## TM9SF3 (Transmembrane 9 superfamily member) in Drosophila melanogaster

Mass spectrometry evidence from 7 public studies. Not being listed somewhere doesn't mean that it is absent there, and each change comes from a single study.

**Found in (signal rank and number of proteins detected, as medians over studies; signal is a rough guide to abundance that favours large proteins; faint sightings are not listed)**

• S2R+ cells [#1200 of 4200 (1 study)]
• midgut [#1200 of 2400 (1 study)]
• testis [#2100 of 5700 (1 study)]
• larva [#2200 of 5100 (2 studies, 1100 to 3400)]
• prepupa [#3200 of 6900 (1 study)]

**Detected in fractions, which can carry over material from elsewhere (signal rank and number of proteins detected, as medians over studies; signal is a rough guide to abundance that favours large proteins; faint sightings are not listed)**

• S2 cells, lipid droplets [#790 of 4100 (1 study)]

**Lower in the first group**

• dissected guts of adult male Drosophila melanogaster; P. entomophila infection (16 h) vs uninfected: 1.6x (n=5)
• dissected guts of adult female Drosophila melanogaster; P. entomophila infection (16 h) vs uninfected: 1.8x (n=5)